**GTP-binding protein GEM (GEM), Homo sapiens [P55040]**

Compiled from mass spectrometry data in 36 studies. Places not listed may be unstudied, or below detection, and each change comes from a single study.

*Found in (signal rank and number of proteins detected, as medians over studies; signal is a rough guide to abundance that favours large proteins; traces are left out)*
* thoracic aorta [rank 3500 of 6800 (1 study)]
* SK-MEL-147 cells [rank 3700 of 8000 (1 study)]
* IMR-90 cells [rank 4000 of 7500 (1 study)]
* articular chondrocytes [rank 4100 of 7200 (1 study)]
* LPS141 cells [rank 4700 of 8200 (1 study)]
* HFFF-TERT fibroblasts (Homo sapiens with human cytomegalovirus) [rank 4000 of 5800 (1 study)]
* skin tumor [rank 4500 of 6500 (1 study)]
* iPSC-derived retinal pigment epithelium [rank 5000 of 7600 (1 study)]
* ARPE-19 cells [rank 5300 of 8300 (1 study)]
* SH-SY5Y cells [rank 5500 of 8900 (2 studies, 4800 to 6200)]
* RKO cells [rank 5000 of 7300 (1 study)]
* pancreatic tumor [rank 5200 of 7600 (1 study)]
* MDA-MB-468 cells [rank 6600 of 11000 (1 study)]
* 1321N1 cells [rank 6600 of 11000 (1 study)]

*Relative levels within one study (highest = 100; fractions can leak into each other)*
* HepG2 cells 100, SNU-387 cells 89, HLE cells 79, PH5CH hepatocytes 75, down to SNU-182 cells 33
* PH5CH-LTm cells 100, PH5CM-LTb1 cells 93, HepG2 cells 84, SNU-387 cells 73, down to SNU-182 cells 28

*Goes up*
* Torin plus ATR inhibitor vs Torin alone, in cultured human cells (FamC set): 1.8× (n=4)
* HSV-1 infection 36 h vs 0 h, in human gingival fibroblasts cultured in vitro: 2× (n=3)
* HSV-1 infection 48 h vs 0 h, in human gingival fibroblasts cultured in vitro: 1.8× (n=3)
* 5 µM FRB44 vs untreated, in patient-derived GNS166 glioma stem cells cultured as adherent neural stem cell cultures: 2× (n=4)
* 5 µM FRB56 vs untreated, in patient-derived GNS166 glioma stem cells cultured as adherent neural stem cell cultures: 2.3× (n=4)
* MG132 (from 2 h after infection) vs no MG132, in vaccinia virus infection at 12 h, in human HFFF-TERT fibroblasts: 1.7× (n=3)
* elesclomol with CuCl2 vs vehicle (DMSO), in human HT-1080 fibrosarcoma cells: 5.7× (n=3)
* RSL3 vs vehicle (DMSO), in human HT-1080 fibrosarcoma cells: 1.7× (n=3)
* 8 uM Bortezomib (4 h) vs untreated, proliferative cells, in human IMR90 lung fibroblasts: 1.6× (n=4)
* 8 uM Bortezomib (4 h) vs untreated, senescent cells, in human IMR90 lung fibroblasts: 1.8× (n=4)
* IFNγ (250 U/ml, 48 h) vs untreated, in human MD55A3 melanoma cells: 13× (n=2)
* ALKAL2 (24 h) vs untreated, in human NB1 neuroblastoma cells: 2× (n=2)
* day 8 vs day 0 of neuronal induction, 2D culture, in human ReNcell neural stem cells differentiated into neurons: 1.6× (n=2)
* day 18 vs day 0 of neuronal induction, 2D culture, in human ReNcell neural stem cells differentiated into neurons: 2.4× (n=2)
* day 18 vs day 0 of neuronal induction, 3D culture, in human ReNcell neural stem cells differentiated into neurons: 2× (n=2)
* 12 h after enzymatic dissociation vs undissociated monolayer, in human induced pluripotent stem cell-derived retinal pigment epithelium monolayers: 1.8× (n=3)
* 10 µM TBBPA vs DMSO (8 days), in in vitro differentiated human SGBS adipocytes: 5.3× (n=4)

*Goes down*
* A922500 (DGAT1 inhibitor, 72 h) vs untreated, in human A375 melanoma cells: 1.8× (n=3)
* LPS (24 h) vs untreated, in differentiated polarized monolayers of human ARPE-19 cells: 1.6× (n=3)
* replicative senescent vs proliferative, in NP-40-insoluble fraction of human IMR90 lung fibroblasts: 1.7× (n=4)
* Inflachromene (5 days) vs untreated, in proliferative early-passage human IMR90 lung fibroblasts: 2.8× (n=3)
* DMAG-17 (3 days) vs untreated, in proliferative early-passage human IMR90 lung fibroblasts: 3.6× (n=3)
* serum starvation (0.01% FBS, 1 day) vs complete medium, in proliferative early-passage human IMR90 lung fibroblasts: 2.2× (n=3)
* replicative senescent vs proliferative cells, in human IMR90 lung fibroblasts: 1.7× (n=4)
* replicative senescence vs proliferative, in human IMR90 lung fibroblasts: 1.9× (n=4)
* replicative senescence vs proliferative, both treated with 8 uM Bortezomib for 4 h, in human IMR90 lung fibroblasts: 1.7× (n=4)
* iPSC 201B7 vs parental dermal fibroblasts, in human induced pluripotent stem cells 201B7 vs human dermal fibroblasts HDF1388 in culture: quantified only in Fibroblasts (n=3)
* large cell carcinoma vs adenocarcinoma, in early-stage non-small cell lung cancer tumours: 1.5× (n=22)
* 25% cell-free amniotic fluid vs none, both with TGFb, in human LX2 hepatic stellate cells: 2.2× (n=3)
* ALKAL2 with lorlatinib vs ALKAL2 alone, 24 h, in human NB1 neuroblastoma cells: 1.6× (n=2)
* IFN-γ (24 h) vs no IFN-γ, both with PTP4A1 siRNA, in human NCI-H1944 lung adenocarcinoma cells: 1.6× (n=3)
* compound T (48 h) vs DMSO, in human PC3 cells: 1.5× (n=3)
* differentiation for 10 days vs undifferentiated, wild type, in human SH-SY5Y neuroblastoma cells: 2.7× (n=3)

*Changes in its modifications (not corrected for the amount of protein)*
* S23 phosphorylation (P55040): MRTX1257 (72 h) vs DMSO, in human NCI-H358 lung cancer cells: 2.5× lower (n=4)
* S23 phosphorylation (P55040): USP7 inhibitor (4 h) vs untreated, in human retinal pigment epithelial cells: 1.8× lower (n=2)
* S23 phosphorylation (P55040): 2 µM rosiglitazone vs solvent control, in differentiated human SGBS adipocytes at day 12: 4.3× lower (n=4)
* S23 phosphorylation (P55040): differentiated adipocytes (solvent) vs preadipocytes, in differentiated human SGBS adipocytes at day 12 vs human SGBS preadipocytes: 3.3× higher (n=4)
* S23 phosphorylation (P55040): 10 µM ALGERNON (72 h) vs untreated, in human U251 glioblastoma cells: 1.7× lower (n=4)
* S289 phosphorylation (P55040): 10 µM ALGERNON (72 h) vs untreated, in human U251 glioblastoma cells: 2.2× lower (n=4)
* T12 phosphorylation (P55040): 10% serum (10 min) vs untreated, in human cardiac myocytes (HCM) in culture: 3.4× lower (n=4)